Title: Myosin-binding protein C, slow-type (Mybpc1), Mus musculus [A0A571BEN1]

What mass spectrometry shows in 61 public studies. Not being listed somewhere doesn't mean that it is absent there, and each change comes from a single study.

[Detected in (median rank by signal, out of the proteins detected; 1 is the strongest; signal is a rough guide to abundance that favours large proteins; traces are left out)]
  skeletal muscle fibers  no. 11 of 1500 (3 studies, 10 to 22)
  muscle  no. 23 of 2200 (2 studies, 19 to 27)
  soleus muscle  no. 39 of 3900 (4 studies, 12 to 180)
  triceps brachii muscle  no. 37 of 2000 (1 study)
  plantaris muscle  no. 15 of 300 (1 study)
  tibialis anterior muscle  no. 61 of 2000 (3 studies, 33 to 87)
  skeletal muscle  no. 89 of 3200 (10 studies, middle half 49 to 110)
  quadriceps muscle  no. 100 of 3100 (3 studies, 21 to 1300)
  back skin  no. 170 of 3600 (1 study)
  forepaw  no. 230 of 3500 (1 study)
  ear dermis  no. 320 of 2000 (1 study)
  brown adipose tissue  no. 590 of 2600 (5 studies, 220 to 1900)
  rectus femoris muscle  no. 710 of 2700 (1 study)
  bone marrow  no. 1200 of 6200 (3 studies, 1200 to 1600)
  skin  no. 1100 of 2700 (3 studies, 1000 to 1600)
  tail tendon  no. 1400 of 2300 (1 study)
  tendon  no. 1400 of 2300 (1 study)
  pelvis  no. 2800 of 6100 (1 study)
  cerebellum  no. 3000 of 6700 (2 studies, 2400 to 3700)
  nucleus pulposus  no. 2500 of 4300 (1 study)
  lung  no. 3100 of 6500 (4 studies, 220 to 4500)
  heart  no. 2700 of 5000 (2 studies, 2100 to 3400)
  intestine  no. 2700 of 4500 (1 study)
  forearm bone  no. 3300 of 6400 (1 study)
  lineage-negative bone marrow cells  no. 2600 of 4000 (1 study)
  adipose tissue  no. 3800 of 6500 (1 study)
  brain  no. 5800 of 9100 (2 studies, 4700 to 6900)

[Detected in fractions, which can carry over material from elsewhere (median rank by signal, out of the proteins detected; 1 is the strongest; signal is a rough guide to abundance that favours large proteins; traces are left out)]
  skeletal muscle, insoluble fraction  no. 34 of 1800 (1 study)
  gastrocnemius muscle, soluble fraction  no. 190 of 4300 (1 study)
  skeletal muscle, soluble fraction  no. 240 of 3100 (1 study)
  blood plasma, extracellular vesicles  no. 220 of 1500 (1 study)
  skeletal muscle, integral membranes  no. 190 of 1100 (1 study)
  brown adipose tissue, mitochondria  no. 380 of 4300 (1 study)
  tail tendon, soluble fraction  no. 710 of 2600 (1 study)
  lung, nuclear extract  no. 1300 of 7400 (1 study)

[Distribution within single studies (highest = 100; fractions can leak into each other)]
  skeletal muscle 100, bone marrow 3, subcutaneous white adipose tissue 1, brain 1

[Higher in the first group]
  ERK inhibitor (24 h) vs DMSO [primary myoblasts isolated from mouse gastrocnemius muscle and expanded in culture]: 23x (n=3)

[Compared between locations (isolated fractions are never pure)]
  type IIx vs type I fibers [myosin-heavy-chain-immunolabeled, laser-microdissected skeletal muscle fibers from soleus and tibialis anterior of wild-type mice]: 1.5x lower (n=13)

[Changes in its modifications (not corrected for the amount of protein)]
  K182 ubiquitylation (GlyGly on lysine) (D3YU50): MuRF1 overexpression vs empty vector control [tibialis anterior muscle of adult C57BL/6 mice electroporated with plasmid]: 1.6x lower (n=4)
  S165 phosphorylation (A0A571BEN1): compound 258 (2 h) vs vehicle (2 h) [muscle bundles of mice]: 2.8x higher (n=5)